SUO – 'shuttle' in chinese in Arabidopsis thaliana

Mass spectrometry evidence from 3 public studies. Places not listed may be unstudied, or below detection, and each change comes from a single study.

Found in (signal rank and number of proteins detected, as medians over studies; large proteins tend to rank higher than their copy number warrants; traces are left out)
  whole plant  no. 6000 of 10000 (1 study)
  seed  no. 5300 of 7800 (1 study)

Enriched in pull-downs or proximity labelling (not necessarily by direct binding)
  RGA-TurboID pull-down vs GFP-TurboID control — streptavidin pull-downs from Arabidopsis thaliana seedlings expressing RGA-TurboID vs streptavidin pull-downs from Arabidopsis thaliana seedlings expressing GFP-TurboID — 2× (n=3)